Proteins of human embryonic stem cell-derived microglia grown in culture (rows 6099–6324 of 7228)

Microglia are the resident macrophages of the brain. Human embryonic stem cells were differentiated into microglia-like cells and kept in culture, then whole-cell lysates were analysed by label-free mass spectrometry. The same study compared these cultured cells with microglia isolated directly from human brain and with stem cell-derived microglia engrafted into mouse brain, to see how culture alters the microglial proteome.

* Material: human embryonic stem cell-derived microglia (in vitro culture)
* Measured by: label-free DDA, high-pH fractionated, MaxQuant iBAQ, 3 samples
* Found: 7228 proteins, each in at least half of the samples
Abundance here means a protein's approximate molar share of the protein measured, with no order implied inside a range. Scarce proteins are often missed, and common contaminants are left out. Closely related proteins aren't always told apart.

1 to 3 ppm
ABAT (4-aminobutyrate aminotransferase, mitochondrial); ABHD2 (Monoacylglycerol lipase ABHD2); ACSS3 (Acyl-CoA synthetase short-chain family member 3, mitochondrial); AFF4 (AF4/FMR2 family member 4); AGO3 (Protein argonaute-3); ALG10/ALG10B (Dol-P-Glc:Glc(2)Man(9)GlcNAc(2)-PP-Dol alpha-1,2-glucosyltransferase); ALG8 (Dolichyl pyrophosphate Glc1Man9GlcNAc2 alpha-1,3-glucosyltransferase); ALKBH4 (Alpha-ketoglutarate-dependent dioxygenase alkB homolog 4); ANAPC2 (Anaphase-promoting complex subunit 2); ANK3 (Ankyrin-3).
ANKRD54 (Ankyrin repeat domain-containing protein 54); APBA1 (Amyloid-beta A4 precursor protein-binding family A member 1); APOL6 (Apolipoprotein L6); APOLD1 (Apolipoprotein L domain-containing protein 1); APTX (Aprataxin); ATF2 (Cyclic AMP-dependent transcription factor ATF-2); ATF6B (Cyclic AMP-dependent transcription factor ATF-6 beta); BAG4 (BAG family molecular chaperone regulator 4); BAZ1A (Bromodomain adjacent to zinc finger domain protein 1A); BCAR3 (Breast cancer anti-estrogen resistance protein 3).
BCL2 (Apoptosis regulator Bcl-2); BLTP2 (Bridge-like lipid transfer protein family member 2); BMI1 (Polycomb complex protein BMI-1); BMP1 (Bone morphogenetic protein 1); BOD1L1 (Biorientation of chromosomes in cell division protein 1-like 1); BRD3 (Bromodomain-containing protein 3); C5orf24 (UPF0461 protein C5orf24); C7orf25 (UPF0415 protein C7orf25); CARD11 (Caspase recruitment domain-containing protein 11); CARD6 (Caspase recruitment domain-containing protein 6).
CCNT2 (Cyclin-T2); CDKAL1 (Threonylcarbamoyladenosine tRNA methylthiotransferase); CENPB (Major centromere autoantigen B); CHAC2 (Glutathione-specific gamma-glutamylcyclotransferase 2); CHD8 (Chromodomain-helicase-DNA-binding protein 8); CINP (Cyclin-dependent kinase 2-interacting protein); CLK3 (Dual specificity protein kinase CLK3); COA4 (Cytochrome c oxidase assembly factor 4 homolog, mitochondrial); CRCP (DNA-directed RNA polymerase III subunit RPC9); CREBBP (CREB-binding protein).
CROT (Peroxisomal carnitine O-octanoyltransferase); CUEDC1 (CUE domain-containing protein 1); CYFIP2 (Cytoplasmic FMR1-interacting protein 2); CYP4V2 (Cytochrome P450 4V2); D2HGDH (D-2-hydroxyglutarate dehydrogenase, mitochondrial); DCP2 (m7GpppN-mRNA hydrolase); DNAJB5 (DnaJ homolog subfamily B member 5); DNAJC16 (DnaJ homolog subfamily C member 16); DNAJC30 (DnaJ homolog subfamily C member 30, mitochondrial); DNMT3A (DNA (cytosine-5)-methyltransferase 3A).
DOCK6 (Dedicator of cytokinesis protein 6); DPH2 (2-(3-amino-3-carboxypropyl)histidine synthase subunit 2); DVL2 (Segment polarity protein dishevelled homolog DVL-2); DYNC2H1 (Cytoplasmic dynein 2 heavy chain 1); EDIL3 (EGF-like repeat and discoidin I-like domain-containing protein 3); EIF4ENIF1 (Eukaryotic translation initiation factor 4E transporter); ENDOD1 (Endonuclease domain-containing 1 protein); ENTR1 (Endosome-associated-trafficking regulator 1); EP400 (E1A-binding protein p400); EPM2A (Laforin).
EVPL (Envoplakin); FADS3 (Fatty acid desaturase 3); FAM120C (Constitutive coactivator of PPAR-gamma-like protein 2); FAM76A (Protein FAM76A); FAM76B (Protein FAM76B); FBXO28 (F-box only protein 28); FGD6 (FYVE, RhoGEF and PH domain-containing protein 6); FUT11 (GDP-fucose protein O-fucosyltransferase 4); GALNT4 (Polypeptide N-acetylgalactosaminyltransferase 4); GATC (Glutamyl-tRNA(Gln) amidotransferase subunit C, mitochondrial).
GDPD3 (Lysophospholipase D GDPD3); GMEB1 (Glucocorticoid modulatory element-binding protein 1); GPATCH8 (G patch domain-containing protein 8); GRK3 (G protein-coupled receptor kinase 3); GTF3C3 (General transcription factor 3C polypeptide 3); GTF3C4 (General transcription factor 3C polypeptide 4); GTPBP2 (GTP-binding protein 2); HACD4 (Very-long-chain (3R)-3-hydroxyacyl-CoA dehydratase 4); HACE1 (E3 ubiquitin-protein ligase HACE1); HDAC4 (Histone deacetylase 4).
HEPHL1 (Ferroxidase HEPHL1); HSPBAP1 (HSPB1-associated protein 1); IFT122 (Intraflagellar transport protein 122 homolog); INAFM2 (Putative transmembrane protein INAFM2); INTS15 (Integrator complex subunit 15); INTS8 (Integrator complex subunit 8); IQCB1 (IQ calmodulin-binding motif-containing protein 1); IRF2BP1 (Interferon regulatory factor 2-binding protein 1); KAT7 (Histone acetyltransferase KAT7); KBTBD2 (Kelch repeat and BTB domain-containing protein 2).
KBTBD8 (Kelch repeat and BTB domain-containing protein 8); KCNK6 (Potassium channel subfamily K member 6); KCTD7 (BTB/POZ domain-containing protein KCTD7); KLHDC3 (Kelch domain-containing protein 3); KRI1 (Protein KRI1 homolog); KXD1 (KxDL motif-containing protein 1); LENG9 (Leukocyte receptor cluster member 9); LILRB2 (Leukocyte immunoglobulin-like receptor subfamily B member 2); LLGL1 (Lethal(2) giant larvae protein homolog 1); LMO7 (LIM domain only protein 7).
LPCAT4 (Lysophospholipid acyltransferase LPCAT4); MADD (MAP kinase-activating death domain protein); MAP2K7 (Dual specificity mitogen-activated protein kinase kinase 7); MAP3K6 (Mitogen-activated protein kinase kinase kinase 6); MAP7 (Ensconsin); MARF1 (Meiosis regulator and mRNA stability factor 1); MAST3 (Microtubule-associated serine/threonine-protein kinase 3); MAZ (Myc-associated zinc finger protein); MBD1 (Methyl-CpG-binding domain protein 1); MBLAC1 (Metallo-beta-lactamase domain-containing protein 1).
MED16 (Mediator of RNA polymerase II transcription subunit 16); MED24 (Mediator of RNA polymerase II transcription subunit 24); MED25 (Mediator of RNA polymerase II transcription subunit 25); MINDY2 (Ubiquitin carboxyl-terminal hydrolase MINDY-2); MLH1 (DNA mismatch repair protein Mlh1); MNS1 (Meiosis-specific nuclear structural protein 1); MRGBP (MRG/MORF4L-binding protein); MRPL57 (Large ribosomal subunit protein mL63); MTERF3 (Transcription termination factor 3, mitochondrial); NAF1 (H/ACA ribonucleoprotein complex non-core subunit NAF1).
NAV1 (Neuron navigator 1); NCAM1 (Neural cell adhesion molecule 1); NCKAP5L (Nck-associated protein 5-like); NEK3 (Serine/threonine-protein kinase Nek3); NEU3 (Sialidase-3); NFAM1 (NFAT activation molecule 1); NFATC3 (Nuclear factor of activated T-cells, cytoplasmic 3); NFIC (Nuclear factor 1 C-type); NR1H2 (Oxysterols receptor LXR-beta); NR2C2 (Nuclear receptor subfamily 2 group C member 2).
NSMCE3 (Non-structural maintenance of chromosomes element 3 homolog); NSMCE4A (Non-structural maintenance of chromosomes element 4 homolog A); ORC5 (Origin recognition complex subunit 5); PACSIN3 (Protein kinase C and casein kinase substrate in neurons protein 3); PALM2AKAP2 (PALM2-AKAP2 fusion protein); PALS2 (Protein PALS2); PATZ1 (POZ-, AT hook-, and zinc finger-containing protein 1); PDF (Peptide deformylase, mitochondrial); PEX1 (Peroxisomal ATPase PEX1); PEX12 (Peroxisome assembly protein 12).
PIAS1 (E3 SUMO-protein ligase PIAS1); PITPNC1 (Cytoplasmic phosphatidylinositol transfer protein 1); PKD2 (Polycystin-2); PKN2 (Serine/threonine-protein kinase N2); PLEKHA8P1/PLEKHA8 (Putative protein PLEKHA9); PNPLA4 (Patatin-like phospholipase domain-containing protein 4); POLD3 (DNA polymerase delta subunit 3); POLR3B (DNA-directed RNA polymerase III subunit RPC2); POLR3D (DNA-directed RNA polymerase III subunit RPC4); POM121C (Nuclear envelope pore membrane protein POM 121C).
PPFIBP2 (Liprin-beta-2); PPP3CC (Serine/threonine-protein phosphatase 2B catalytic subunit gamma isoform); PRPF18 (Pre-mRNA-splicing factor 18); PTPRG (Receptor-type tyrosine-protein phosphatase gamma); PXDC1 (PX domain-containing protein 1); PXMP4 (Peroxisomal membrane protein 4); QSOX2 (Sulfhydryl oxidase 2); R3HCC1 (R3H and coiled-coil domain-containing protein 1); RAD9A (Cell cycle checkpoint control protein RAD9A); RALGAPA1 (Ral GTPase-activating protein subunit alpha-1).
RB1CC1 (RB1-inducible coiled-coil protein 1); RBFOX2/RBFOX1 (RNA binding protein fox-1 homolog 2); RBKS (Ribokinase); RBM6 (RNA-binding protein 6); RICTOR (Rapamycin-insensitive companion of mTOR); RNASEH1 (Ribonuclease H1); RNF121 (E3 ubiquitin ligase RNF121); RPAP2 (Putative RNA polymerase II subunit B1 CTD phosphatase RPAP2); RPP25L (Ribonuclease P protein subunit p25-like protein); RREB1 (Ras-responsive element-binding protein 1).
RUNX1 (Runt-related transcription factor 1); SAMTOR (S-adenosylmethionine sensor upstream of mTORC1); SEC61A2 (Protein transport protein Sec61 subunit alpha isoform 2); SF3B5 (Splicing factor 3B subunit 5); SLC19A1 (Reduced folate transporter); SLC25A14 (Brain mitochondrial carrier protein 1); SLC39A13 (Zinc transporter ZIP13); SLC39A6 (Zinc transporter ZIP6); SMAD5 (Mothers against decapentaplegic homolog 5); SMG1 (Serine/threonine-protein kinase SMG1).
SNX7 (Sorting nexin-7); SORBS1 (Sorbin and SH3 domain-containing protein 1); SPATA13 (Spermatogenesis-associated protein 13); SPATA2L (Spermatogenesis-associated protein 2-like protein); SPC25 (Kinetochore protein Spc25); SPOUT1 (28S rRNA (uridine-N(3))-methyltransferase); SPPL3 (Signal peptide peptidase-like 3); SPRED1 (Sprouty-related, EVH1 domain-containing protein 1); ST6GALNAC6 (Alpha-N-acetylgalactosaminide alpha-2,6-sialyltransferase 6); ST8SIA4 (CMP-N-acetylneuraminate-poly-alpha-2,8-sialyltransferase).
STAG1 (Cohesin subunit SA-1); SUPT20H (Transcription factor SPT20 homolog); TADA1 (Transcriptional adapter 1); TAF4 (Transcription initiation factor TFIID subunit 4); TANGO6 (Transport and Golgi organization protein 6 homolog); TAX1BP1 (Tax1-binding protein 1); TENT4B (Terminal nucleotidyltransferase 4B); TLR4 (Toll-like receptor 4); TM2D3 (TM2 domain-containing protein 3); TMEM161A (Transmembrane protein 161A).
TMEM185B/TMEM185A (Transmembrane protein 185B); TNS1 (Tensin-1); TRIM3 (Tripartite motif-containing protein 3); TRIM54 (Tripartite motif-containing protein 54); TRPC4AP (Short transient receptor potential channel 4-associated protein); TSC22D1 (TSC22 domain family protein 1); TTC7A (Tetratricopeptide repeat protein 7A); TTC7B (Tetratricopeptide repeat protein 7B); TTI2 (TELO2-interacting protein 2); TXNDC11 (Thioredoxin domain-containing protein 11).
UBE3B (Ubiquitin-protein ligase E3B); UBIAD1 (UbiA prenyltransferase domain-containing protein 1); UGCG (Ceramide glucosyltransferase); USP30 (Ubiquitin carboxyl-terminal hydrolase 30); USP34 (Ubiquitin carboxyl-terminal hydrolase 34); UTP20 (Small subunit processome component 20 homolog); VCPKMT (Protein N-lysine methyltransferase METTL21D); WDR70 (WD repeat-containing protein 70); WDR73 (Integrator complex assembly factor WDR73); WDR89 (WD repeat-containing protein 89).
WWP1 (NEDD4-like E3 ubiquitin-protein ligase WWP1); ZDHHC17 (Palmitoyltransferase ZDHHC17); ZDHHC3 (Palmitoyltransferase ZDHHC3); ZHX2 (Zinc fingers and homeoboxes protein 2); ZNF22 (Zinc finger protein 22); ZNHIT1 (Zinc finger HIT domain-containing protein 1).